## Tumor necrosis factor receptor superfamily member 27 (EDA2R), Homo sapiens

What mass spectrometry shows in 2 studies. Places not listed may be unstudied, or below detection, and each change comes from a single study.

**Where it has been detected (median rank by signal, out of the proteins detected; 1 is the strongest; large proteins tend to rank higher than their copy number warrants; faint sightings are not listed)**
* Huh7 cells (Homo sapiens with Dengue virus) [no. 540 of 1800 (1 study)]
* Huh7 cells (Homo sapiens with Poliovirus) [no. 580 of 1800 (1 study)]
* Huh7 cells (Homo sapiens with Zika virus) [no. 710 of 1800 (1 study)]

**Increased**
* proliferative early-passage human IMR90 lung fibroblasts; DMAG-17 (3 days) vs untreated: 1.5-fold (n=3)